Title: LOC101088902, Sulfotransferase in Felis catus

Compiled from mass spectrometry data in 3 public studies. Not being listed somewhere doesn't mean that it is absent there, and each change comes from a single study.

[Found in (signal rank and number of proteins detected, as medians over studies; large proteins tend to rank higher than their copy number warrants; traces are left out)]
- connective tissue  rank 160 of 1800 (1 study)
- blood serum  rank 340 of 1600 (1 study)
- renal medulla  rank 1100 of 2400 (1 study)
- renal cortex  rank 1200 of 2600 (1 study)